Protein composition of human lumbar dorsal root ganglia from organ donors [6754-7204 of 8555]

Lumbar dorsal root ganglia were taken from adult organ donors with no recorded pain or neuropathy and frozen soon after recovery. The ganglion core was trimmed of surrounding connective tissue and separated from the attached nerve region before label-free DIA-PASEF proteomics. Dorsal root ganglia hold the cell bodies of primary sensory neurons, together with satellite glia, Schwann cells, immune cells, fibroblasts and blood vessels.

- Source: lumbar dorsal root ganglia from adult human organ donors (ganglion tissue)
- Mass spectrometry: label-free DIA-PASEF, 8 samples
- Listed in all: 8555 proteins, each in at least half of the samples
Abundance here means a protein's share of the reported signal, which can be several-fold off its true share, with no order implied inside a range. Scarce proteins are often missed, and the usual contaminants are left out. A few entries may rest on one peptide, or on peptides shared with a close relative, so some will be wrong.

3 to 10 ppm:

| Gene name | Protein name |
| --- | --- |
| AATF | Protein AATF |
| AATK | Serine/threonine-protein kinase LMTK1 |
| ABCB11 | Bile salt export pump |
| ABCB9 | ABC-type oligopeptide transporter ABCB9 |
| ABHD17A | Alpha/beta hydrolase domain-containing protein 17A |
| ACBD6 | Acyl-CoA-binding domain-containing protein 6 |
| ACSM5 | Acyl-coenzyme A synthetase ACSM5, mitochondrial |
| ACY3 | N-acyl-aromatic-L-amino acid amidohydrolase (carboxylate-forming) |
| ADA | Adenosine deaminase |
| ADAM22 | Disintegrin and metalloproteinase domain-containing protein 22 |
| ADCK5 | Uncharacterized aarF domain-containing protein kinase 5 |
| ADCY9 | Adenylate cyclase type 9 |
| ADGRB3 | Adhesion G protein-coupled receptor B3 |
| AFG1L | AFG1-like ATPase |
| AKAP11 | A-kinase anchor protein 11 |
| ALKBH3 | Alpha-ketoglutarate-dependent dioxygenase alkB homolog 3 |
| AMOTL2 | Angiomotin-like protein 2 |
| ANAPC5 | Anaphase-promoting complex subunit 5 |
| ANKRD28 | Serine/threonine-protein phosphatase 6 regulatory ankyrin repeat subunit A |
| AP1G2 | AP-1 complex subunit gamma-like 2 |
| AP5M1 | AP-5 complex subunit mu-1 |
| AP5Z1 | AP-5 complex subunit zeta-1 |
| APOF | Apolipoprotein F |
| AQP4 | Aquaporin-4 |
| ARHGAP23 | Rho GTPase-activating protein 23 |
| ARID2 | AT-rich interactive domain-containing protein 2 |
| ARPP19 | cAMP-regulated phosphoprotein 19 |
| ASB1 | Ankyrin repeat and SOCS box protein 1 |
| ATG14 | Beclin 1-associated autophagy-related key regulator |
| ATP2A3 | Sarcoplasmic/endoplasmic reticulum calcium ATPase 3 |
| ATP4A | Potassium-transporting ATPase alpha chain 1 |
| ATP6V1G2 | V-type proton ATPase subunit G 2 |
| ATP8A2 | Phospholipid-transporting ATPase IB |
| AVEN | Cell death regulator Aven |
| B3GALT6 | Beta-1,3-galactosyltransferase 6 |
| B3GNT2 | N-acetyllactosaminide beta-1,3-N-acetylglucosaminyltransferase 2 |
| BAG4 | BAG family molecular chaperone regulator 4 |
| BAK1 | Bcl-2 homologous antagonist/killer |
| BBS9 | Protein PTHB1 |
| BID | BH3-interacting domain death agonist |
| BIN2 | Bridging integrator 2 |
| BMP3 | Bone morphogenetic protein 3 |
| BNIP3L | BCL2/adenovirus E1B 19 kDa protein-interacting protein 3-like |
| BOLA1 | BolA-like protein 1 |
| BRD8 | Bromodomain-containing protein 8 |
| BSDC1 | BSD domain-containing protein 1 |
| BTAF1 | TATA-binding protein-associated factor 172 |
| BTBD11 |  |
| C12orf4 |  |
| C5orf24 | UPF0461 protein C5orf24 |
| C5orf51 |  |
| C6orf120 | UPF0669 protein C6orf120 |
| C6orf136 | Uncharacterized protein C6orf136 |
| CARD11 | Caspase recruitment domain-containing protein 11 |
| CBLB | E3 ubiquitin-protein ligase CBL-B |
| CBWD1 |  |
| CBX6 | Chromobox protein homolog 6 |
| CCDC9B | Coiled-coil domain-containing protein 9B |
| CCIN | Calicin |
| CCP110 | Centriolar coiled-coil protein of 110 kDa |
| CD84 | SLAM family member 5 |
| CDK16 | Cyclin-dependent kinase 16 |
| CDK19 | Cyclin-dependent kinase 19 |
| CDK5RAP1 | Mitochondrial tRNA methylthiotransferase CDK5RAP1 |
| CDK7 | Cyclin-dependent kinase 7 |
| CEBPZ | CCAAT/enhancer-binding protein zeta |
| CENPV | Centromere protein V |
| CEP44 | Centrosomal protein of 44 kDa |
| CGN | Cingulin |
| CHCHD1 | Small ribosomal subunit protein mS37 |
| CHIC2 | Cysteine-rich hydrophobic domain-containing protein 2 |
| CHPF | Chondroitin sulfate synthase 2 |
| CHRDL1 | Chordin-like protein 1 |
| CLSTN3 | Calsyntenin-3 |
| CMTM4 | CKLF-like MARVEL transmembrane domain-containing protein 4 |
| CNOT10 | CCR4-NOT transcription complex subunit 10 |
| CNOT11 | CCR4-NOT transcription complex subunit 11 |
| CNOT8 | CCR4-NOT transcription complex subunit 8 |
| CNOT9 | CCR4-NOT transcription complex subunit 9 |
| CPA1 | Carboxypeptidase A1 |
| CPB1 | Carboxypeptidase B |
| CPE | Carboxypeptidase E |
| CPNE9 | Copine-9 |
| CPTP | Ceramide-1-phosphate transfer protein |
| CRACD | Capping protein-inhibiting regulator of actin dynamics |
| CROT | Peroxisomal carnitine O-octanoyltransferase |
| CRTC2 | CREB-regulated transcription coactivator 2 |
| CSNK1G3 | Casein kinase I isoform gamma-3 |
| CST6 | Cystatin-M |
| CTSL | Procathepsin L |
| CTSO | Cathepsin O |
| CXCL16 | C-X-C motif chemokine 16 |
| CYP2S1 | Cytochrome P450 2S1 |
| CYP4F11 | Cytochrome P450 4F11 |
| DCP1B | mRNA-decapping enzyme 1B |
| DCUN1D5 | DCN1-like protein 5 |
| DDX28 | Probable ATP-dependent RNA helicase DDX28 |
| DDX49 | Probable ATP-dependent RNA helicase DDX49 |
| DDX51 | ATP-dependent RNA helicase DDX51 |
| DENND11 | DENN domain-containing protein 11 |
| DHX37 | Probable ATP-dependent RNA helicase DHX37 |
| DHX58 | ATP-dependent RNA helicase DHX58 |
| DNAAF9 | Dynein axonemal assembly factor 9 |
| DNAJC12 | DnaJ homolog subfamily C member 12 |
| DNMBP | Dynamin-binding protein |
| DOCK3 | Dedicator of cytokinesis protein 3 |
| DPP6 | A-type potassium channel modulatory protein DPP6 |
| DSP | Desmoplakin |
| DUSP14 | Dual specificity protein phosphatase 14 |
| E2F4 | Transcription factor E2F4 |
| EGR2 | E3 SUMO-protein ligase EGR2 |
| ELP6 | Elongator complex protein 6 |
| ENOSF1 | Mitochondrial enolase superfamily member 1 |
| ENPP2 | Autotaxin |
| ENTPD5 | Nucleoside diphosphate phosphatase ENTPD5 |
| EPHA5 | Ephrin type-A receptor 5 |
| EPHB1 | Ephrin type-B receptor 1 |
| EPHX4 | Epoxide hydrolase 4 |
| EPX | Eosinophil peroxidase |
| ERCC3 | General transcription and DNA repair factor IIH helicase/translocase subunit XPB |
| ERF | ETS domain-containing transcription factor ERF |
| EVI5L | EVI5-like protein |
| EXOSC1 | Exosome complex component CSL4 |
| FABP6 | Gastrotropin |
| FAIM2 | Protein lifeguard 2 |
| FAM136A | Protein FAM136A |
| FAM3A | Protein FAM3A |
| FAT1 | Protocadherin Fat 1 |
| FBXO17 | F-box only protein 17 |
| FBXO38 | F-box only protein 38 |
| FHOD3 | FH1/FH2 domain-containing protein 3 |
| FKRP | Ribitol 5-phosphate transferase FKRP |
| FLCN | Folliculin |
| FLT1 | Vascular endothelial growth factor receptor 1 |
| FPGS | Folylpolyglutamate synthase, mitochondrial |
| FSTL3 | Follistatin-related protein 3 |
| FTSJ1 | tRNA (cytidine(32)/guanosine(34)-2'-O)-methyltransferase |
| FZD1 | Frizzled-1 |
| GDPD2 | Glycerophosphoinositol inositolphosphodiesterase GDPD2 |
| GDPD5 | Glycerophosphodiester phosphodiesterase domain-containing protein 5 |
| GDPGP1 | GDP-D-glucose phosphorylase 1 |
| GID8 | Glucose-induced degradation protein 8 homolog |
| GIMAP6 | GTPase IMAP family member 6 |
| GLRX | Glutaredoxin-1 |
| GLT8D2 | Glycosyltransferase 8 domain-containing protein 2 |
| GNL3L | Guanine nucleotide-binding protein-like 3-like protein |
| GPAT4 | Glycerol-3-phosphate acyltransferase 4 |
| GPX7 | Glutathione peroxidase 7 |
| GRIA2 | Glutamate receptor 2 |
| GRTP1 | Growth hormone-regulated TBC protein 1 |
| GSTA4 | Glutathione S-transferase A4 |
| GTPBP10 | GTP-binding protein 10 |
| GTPBP2 | GTP-binding protein 2 |
| HDAC4 | Histone deacetylase 4 |
| HDAC7 | Histone deacetylase 7 |
| HEATR3 | HEAT repeat-containing protein 3 |
| HEATR5A | HEAT repeat-containing protein 5A |
| HMCES | Abasic site processing protein HMCES |
| HMG20A | High mobility group protein 20A |
| HTR3A | 5-hydroxytryptamine receptor 3A |
| ICA1 | Islet cell autoantigen 1 |
| ICMT | Protein-S-isoprenylcysteine O-methyltransferase |
| IGFBP4 | Insulin-like growth factor-binding protein 4 |
| IGHV3-38-3 | Probable non-functional immunoglobulin heavy variable 3-38-3 |
| IGHV3-73 | Immunoglobulin heavy variable 3-73 |
| IGKV1-37 | Probable non-functional immunoglobulinn kappa variable 1-37 |
| IGKV2D-30 | Immunoglobulin kappa variable 2D-30 |
| IGLV2-18 | Immunoglobulin lambda variable 2-18 |
| IGLV6-57 | Immunoglobulin lambda variable 6-57 |
| IKZF1 | DNA-binding protein Ikaros |
| IMP4 | U3 small nucleolar ribonucleoprotein protein IMP4 |
| INTS6 | Integrator complex subunit 6 |
| INTS7 | Integrator complex subunit 7 |
| IRF2BPL | Probable E3 ubiquitin-protein ligase IRF2BPL |
| IRF5 | Interferon regulatory factor 5 |
| IRS1 | Insulin receptor substrate 1 |
| ISY1 | Pre-mRNA-splicing factor ISY1 homolog |
| ITGA10 | Integrin alpha-10 |
| ITGA9 | Integrin alpha-9 |
| JMJD6 | Bifunctional arginine demethylase and lysyl-hydroxylase JMJD6 |
| JPT2 | Jupiter microtubule associated homolog 2 |
| KAT2B | Histone acetyltransferase KAT2B |
| KAT8 | Histone acetyltransferase KAT8 |
| KAZN | Kazrin |
| KCTD16 | BTB/POZ domain-containing protein KCTD16 |
| KCTD9 | BTB/POZ domain-containing protein KCTD9 |
| KIF19 | Kinesin-like protein KIF19 |
| KLHDC4 | Kelch domain-containing protein 4 |
| KLHL13 | Kelch-like protein 13 |
| KLHL26 | Kelch-like protein 26 |
| KMT2A | Histone-lysine N-methyltransferase 2A |
| KPNA2 | Importin subunit alpha-1 |
| KRIT1 | Krev interaction trapped protein 1 |
| LCAT | Phosphatidylcholine-sterol acyltransferase |
| LEPR | Leptin receptor |
| LONP2 | Lon protease homolog 2, peroxisomal |
| LPIN2 | Phosphatidate phosphatase LPIN2 |
| LRATD2 | Protein LRATD2 |
| LRMDA | Leucine-rich melanocyte differentiation-associated protein |
| LRRC17 | Leucine-rich repeat-containing protein 17 |
| LRRC32 | Transforming growth factor beta activator LRRC32 |
| LRRC8B | Volume-regulated anion channel subunit LRRC8B |
| LRWD1 | Leucine-rich repeat and WD repeat-containing protein 1 |
| LST1 | Leukocyte-specific transcript 1 protein |
| LTBR | Tumor necrosis factor receptor superfamily member 3 |
| LTV1 | Protein LTV1 homolog |
| LY75 | Lymphocyte antigen 75 |
| LYRM9 | LYR motif-containing protein 9 |
| MALT1 | Mucosa-associated lymphoid tissue lymphoma translocation protein 1 |
| MAP4K3 | Mitogen-activated protein kinase kinase kinase kinase 3 |
| MAP9 | Microtubule-associated protein 9 |
| MBL2 | Mannose-binding protein C |
| MBLAC1 | Metallo-beta-lactamase domain-containing protein 1 |
| MCM4 | DNA replication licensing factor MCM4 |
| MCRIP1 | Mapk-regulated corepressor-interacting protein 1 |
| MDN1 | Midasin |
| MED1 | Mediator of RNA polymerase II transcription subunit 1 |
| MED12 | Mediator of RNA polymerase II transcription subunit 12 |
| MED27 | Mediator of RNA polymerase II transcription subunit 27 |
| MEF2D | Myocyte-specific enhancer factor 2D |
| MEOX1 | Homeobox protein MOX-1 |
| METTL2B | tRNA N(3)-cytidine methyltransferase METTL2B |
| METTL9 | Protein-L-histidine N-pros-methyltransferase |
| MIB1 | E3 ubiquitin-protein ligase MIB1 |
| MIEF1 |  |
| MIER1 | Mesoderm induction early response protein 1 |
| MLH1 | DNA mismatch repair protein Mlh1 |
| MMP28 | Matrix metalloproteinase-28 |
| MMP9 | Matrix metalloproteinase-9 |
| MOB3A | MOB kinase activator 3A |
| MORF4L2 | Mortality factor 4-like protein 2 |
| MTFMT | Methionyl-tRNA formyltransferase, mitochondrial |
| MTG2 | Mitochondrial ribosome-associated GTPase 2 |
| MTNAP1 | Mitochondrial nucleoid-associated protein 1 |
| MTSS1 | Protein MTSS 1 |
| MUC1 | Mucin-1 |
| MYCBP | c-Myc-binding protein |
| NAA16 | N-alpha-acetyltransferase 16, NatA auxiliary subunit |
| NAPEPLD | N-acyl-phosphatidylethanolamine-hydrolyzing phospholipase D |
| NDUFAF6 | NADH dehydrogenase (ubiquinone) complex I, assembly factor 6 |
| NEK3 | Serine/threonine-protein kinase Nek3 |
| NEMP1 | Nuclear envelope integral membrane protein 1 |
| NFAT5 | Nuclear factor of activated T-cells 5 |
| NFATC4 | Nuclear factor of activated T-cells, cytoplasmic 4 |
| NKIRAS1 | NF-kappa-B inhibitor-interacting Ras-like protein 1 |
| NOC3L | Nucleolar complex protein 3 homolog |
| NOL10 | Nucleolar protein 10 |
| NOL4 | Nucleolar protein 4 |
| NOS1AP | Carboxyl-terminal PDZ ligand of neuronal nitric oxide synthase protein |
| NPL | N-acetylneuraminate lyase |
| NPNT | Nephronectin |
| NPR2 | Atrial natriuretic peptide receptor 2 |
| NR4A1 | Nuclear receptor subfamily 4immunitygroup A member 1 |
| NRXN3 |  |
| NSA2 | Ribosome biogenesis protein NSA2 homolog |
| NSMCE1 | Non-structural maintenance of chromosomes element 1 homolog |
| NSRP1 | Nuclear speckle splicing regulatory protein 1 |
| NSUN4 | 5-cytosine rRNA methyltransferase NSUN4 |
| NSUN6 | tRNA (cytosine(72)-C(5))-methyltransferase NSUN6 |
| NTRK1 | High affinity nerve growth factor receptor |
| OLFML2B | Olfactomedin-like protein 2B |
| OMA1 | Metalloendopeptidase OMA1, mitochondrial |
| OR4K3 | Olfactory receptor 4K3 |
| OSBP2 | Oxysterol-binding protein 2 |
| OSBPL10 | Oxysterol-binding protein-related protein 10 |
| OSCP1 | Protein OSCP1 |
| PAFAH2 | Platelet-activating factor acetylhydrolase 2, cytoplasmic |
| PAK1IP1 | p21-activated protein kinase-interacting protein 1 |
| PAN2 | PAN2-PAN3 deadenylation complex catalytic subunit PAN2 |
| PANK1 | Pantothenate kinase 1 |
| PAQR8 | Membrane progestin receptor beta |
| PAQR9 | Membrane progestin receptor epsilon |
| PARD6B | Partitioning defective 6 homolog beta |
| PARG | Poly(ADP-ribose) glycohydrolase |
| PCDHB15 | Protocadherin beta-15 |
| PCMTD1 | Protein-L-isoaspartate O-methyltransferase domain-containing protein 1 |
| PCNT | Pericentrin |
| PDE2A | cGMP-dependent 3',5'-cyclic phosphodiesterase |
| PET100 | Protein PET100 homolog, mitochondrial |
| PEX19 | Peroxisomal biogenesis factor 19 |
| PGAP4 | GPI-N-acetylgalactosamine transferase PGAP4 |
| PIEZO1 | Piezo-type mechanosensitive ion channel component 1 |
| PIK3IP1 | Phosphoinositide-3-kinase-interacting protein 1 |
| PIRT | Phosphoinositide-interacting protein |
| PLCXD3 | PI-PLC X domain-containing protein 3 |
| PLD4 | 5'-3' exonuclease PLD4 |
| PLD6 | Mitochondrial cardiolipin hydrolase |
| PLEKHA1 | Pleckstrin homology domain-containing family A member 1 |
| PLIN2 | Perilipin-2 |
| PLIN4 | Perilipin-4 |
| PLXNA3 | Plexin-A3 |
| PODNL1 | Podocan-like protein 1 |
| POLD2 | DNA polymerase delta subunit 2 |
| POLR3A | DNA-directed RNA polymerase III subunit RPC1 |
| POLR3E | DNA-directed RNA polymerase III subunit RPC5 |
| POMK | Protein O-mannose kinase |
| POMT1 | Protein O-mannosyl-transferase 1 |
| POP4 | Ribonuclease P protein subunit p29 |
| PORCN | Protein-serine O-palmitoleoyltransferase porcupine |
| PPCDC | Phosphopantothenoylcysteine decarboxylase |
| PPHLN1 | Periphilin-1 |
| PPIL2 | RING-type E3 ubiquitin-protein ligase PPIL2 |
| PRG4 | Proteoglycan 4 |
| PRMT9 | Protein arginine N-methyltransferase 9 |
| PRR14 | Proline-rich protein 14 |
| PRRC2B | Protein PRRC2B |
| PRRX1 | Paired mesoderm homeobox protein 1 |
| PSME4 | Proteasome activator complex subunit 4 |
| PTK2B | Protein-tyrosine kinase 2-beta |
| PTPRK | Receptor-type tyrosine-protein phosphatase kappa |
| QPCT | Glutaminyl-peptide cyclotransferase |
| QRSL1 | Glutamyl-tRNA(Gln) amidotransferase subunit A, mitochondrial |
| RAB11FIP2 | Rab11 family-interacting protein 2 |
| RAB39B | Ras-related protein Rab-39B |
| RAB3C | Ras-related protein Rab-3C |
| RAB9B | Ras-related protein Rab-9B |
| RASAL1 | RasGAP-activating-like protein 1 |
| RB1 | Retinoblastoma-associated protein |
| RBM27 | RNA-binding protein 27 |
| RBM47 | RNA-binding protein 47 |
| RBMS2 | RNA-binding motif, single-stranded-interacting protein 2 |
| RBMS3 | RNA-binding motif, single-stranded-interacting protein 3 |
| RBPMS | RNA-binding protein with multiple splicing |
| RETN | Resistin |
| RFX2 | DNA-binding protein RFX2 |
| RHBDD1 | Rhomboid-related protein 4 |
| RHOJ | Rho-related GTP-binding protein RhoJ |
| RICTOR | Rapamycin-insensitive companion of mTOR |
| RIF1 | Telomere-associated protein RIF1 |
| RIPK3 | Receptor-interacting serine/threonine-protein kinase 3 |
| RMND5A | E3 ubiquitin-protein transferase RMND5A |
| RNF2 | E3 ubiquitin-protein ligase RING2 |
| RPF1 | Ribosome production factor 1 |
| RPP38 | Ribonuclease P protein subunit p38 |
| RRP15 | RRP15-like protein |
| RRP7A | Ribosomal RNA-processing protein 7 homolog A |
| RRP8 | Ribosomal RNA-processing protein 8 |
| RSRC2 | Arginine/serine-rich coiled-coil protein 2 |
| RTF2 | Replication termination factor 2 |
| RXRB | Retinoic acid receptor RXR-beta |
| SAMD4B | Protein Smaug homolog 2 |
| SC5D | Lathosterol oxidase |
| SCAI | Protein SCAI |
| SCN10A | Sodium channel protein type 10 subunit alpha |
| SCN2B | Sodium channel regulatory subunit beta-2 |
| SDK1 | Protein sidekick-1 |
| SEMA3C | Semaphorin-3C |
| SEMA4C | Semaphorin-4C |
| SERPINI1 | Neuroserpin |
| SETD1A | Histone-lysine N-methyltransferase SETD1A |
| SETMAR | Histone-lysine N-methyltransferase SETMAR |
| SFRP1 | Secreted frizzled-related protein 1 |
| SFXN2 | Sideroflexin-2 |
| SGK3 | Serine/threonine-protein kinase Sgk3 |
| SHROOM3 | Protein Shroom3 |
| SIGLEC8 | Sialic acid-binding Ig-like lectin 8 |
| SLC1A3 | Excitatory amino acid transporter 1 |
| SLC25A17 | Peroxisomal membrane protein PMP34 |
| SLC25A44 | Solute carrier family 25 member 44 |
| SLC30A5 | Proton-coupled zinc antiporter SLC30A5 |
| SLC30A6 | Zinc transporter 6 |
| SLC35C1 | GDP-fucose transporter 1 |
| SLC38A1 | Sodium-coupled neutral amino acid symporter 1 |
| SLC39A14 | Metal cation symporter ZIP14 |
| SLC39A6 | Zinc transporter ZIP6 |
| SLC46A1 | Proton-coupled folate transporter |
| SLC4A1AP | Kanadaptin |
| SLC4A7 | Sodium bicarbonate cotransporter 3 |
| SLC9A9 | Sodium/hydrogen exchanger 9 |
| SLCO2A1 | Solute carrier organic anion transporter family member 2A1 |
| SLCO3A1 | Solute carrier organic anion transporter family member 3A1 |
| SLIT2 | Slit homolog 2 protein |
| SMC4 | Structural maintenance of chromosomes protein 4 |
| SMG6 | Telomerase-binding protein EST1A |
| SNX14 | Sorting nexin-14 |
| SOX9 | Transcription factor SOX-9 |
| SP2 | Transcription factor Sp2 |
| SPAG1 | Sperm-associated antigen 1 |
| SRA1 | Steroid receptor RNA activator 1 |
| STARD3 | StAR-related lipid transfer protein 3 |
| STX11 | Syntaxin-11 |
| SV2A | Synaptic vesicle glycoprotein 2A |
| SYDE1 | Rho GTPase-activating protein SYDE1 |
| TAF12 | Transcription initiation factor TFIID subunit 12 |
| TAF5 | Transcription initiation factor TFIID subunit 5 |
| TAMALIN | Protein TAMALIN |
| TANGO6 | Transport and Golgi organization protein 6 homolog |
| TANK | TRAF family member-associated NF-kappa-B activator |
| TASOR | Protein TASOR |
| TBC1D2 | TBC1 domain family member 2A |
| TBC1D20 | TBC1 domain family member 20 |
| TELO2 | Telomere length regulation protein TEL2 homolog |
| TENM3 | Teneurin-3 |
| TEP1 | Telomerase protein component 1 |
| THEM4 | Acyl-coenzyme A thioesterase THEM4 |
| TIMM13 | Mitochondrial import inner membrane translocase subunit Tim13 |
| TJAP1 | Tight junction-associated protein 1 |
| TMCC1 | Transmembrane and coiled-coil domains protein 1 |
| TMEM132B | Transmembrane protein 132B |
| TMTC2 | Protein O-mannosyl-transferase TMTC2 |
| TMUB2 | Transmembrane and ubiquitin-like domain-containing protein 2 |
| TNRC6B | Trinucleotide repeat-containing gene 6B protein |
| TOX4 | TOX high mobility group box family member 4 |
| TRABD | TraB domain-containing protein |
| TRAF1 | TNF receptor-associated factor 1 |
| TRAF7 | E3 ubiquitin-protein ligase TRAF7 |
| TRAPPC2 | Trafficking protein particle complex subunit 2 |
| TRIM11 | E3 ubiquitin-protein ligase TRIM11 |
| TRIP4 | Activating signal cointegrator 1 |
| TRMT112 | Multifunctional methyltransferase subunit TRM112-like protein |
| TRMT6 | tRNA (adenine(58)-N(1))-methyltransferase non-catalytic subunit TRM6 |
| TRMT61A | tRNA (adenine(58)-N(1))-methyltransferase catalytic subunit TRMT61A |
| TRPM4 | Transient receptor potential cation channel subfamily M member 4 |
| TRRAP | Transformation/transcription domain-associated protein |
| TSR2 | Pre-rRNA-processing protein TSR2 homolog |
| TTC13 | Tetratricopeptide repeat protein 13 |
| TTC27 | Tetratricopeptide repeat protein 27 |
| TTC3 | E3 ubiquitin-protein ligase TTC3 |
| TUB | Tubby protein homolog |
| TUBGCP6 | Gamma-tubulin complex component 6 |
| TXNDC15 | Thioredoxin domain-containing protein 15 |
| TYRO3 | Tyrosine-protein kinase receptor TYRO3 |
| UBE3B | Ubiquitin-protein ligase E3B |
| UBL7 | Ubiquitin-like protein 7 |
| UBQLN4 | Ubiquilin-4 |
| UBR5 | E3 ubiquitin-protein ligase UBR5 |
| UHRF1BP1L |  |
| UPP1 | Uridine phosphorylase 1 |
| USF1 | Upstream stimulatory factor 1 |
| USP46 | Ubiquitin carboxyl-terminal hydrolase 46 |
| VARS2 | Valine--tRNA ligase, mitochondrial |
| VAV3 | Guanine nucleotide exchange factor VAV3 |
| VNN1 | Pantetheinase |
| VPS72 | Vacuolar protein sorting-associated protein 72 homolog |
| WDR20 | WD repeat-containing protein 20 |
| WDR35 | WD repeat-containing protein 35 |
| WDR4 | tRNA (guanine-N(7)-)-methyltransferase non-catalytic subunit WDR4 |
| WDR46 | WD repeat-containing protein 46 |
| WDR59 | GATOR2 complex protein WDR59 |
| WIPF1 | WAS/WASL-interacting protein family member 1 |
| WIPF3 | WAS/WASL-interacting protein family member 3 |
| XPO6 | Exportin-6 |
| ZDHHC5 | Palmitoyltransferase ZDHHC5 |
| ZDHHC7 | Palmitoyltransferase ZDHHC7 |
| ZER1 | Protein zer-1 homolog |
| ZFYVE26 | Zinc finger FYVE domain-containing protein 26 |
| ZFYVE9 | Zinc finger FYVE domain-containing protein 9 |
| ZMYM4 | Zinc finger MYM-type protein 4 |
| ZNF346 | Zinc finger protein 346 |
| ZNF687 | Zinc finger protein 687 |
| ZNF787 | Zinc finger protein 787 |